**acuA (Acetoin utilization protein AcuA) in Staphylococcus aureus**

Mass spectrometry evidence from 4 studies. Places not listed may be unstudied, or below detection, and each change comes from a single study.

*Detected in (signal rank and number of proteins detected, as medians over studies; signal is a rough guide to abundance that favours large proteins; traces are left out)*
cultured cells [rank 1000 of 1600 (2 studies, 840 to 1200)]

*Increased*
cells of Staphylococcus aureus USA300 LAC grown in TSB | 6 h vs 3 h of growth | 12x (n=4)
cells of Staphylococcus aureus USA300 LAC grown in TSB | 16 h vs 3 h of growth | 28x (n=4)
Staphylococcus aureus JE2 (MRSA) cultures grown on agar | growth in milk vs growth on bovine serum | 2.9x (n=5)

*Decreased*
Staphylococcus aureus USA300 Lac (JE2) cells | 6 µM L15 (5 h) vs DMSO | 1.8x (n=4)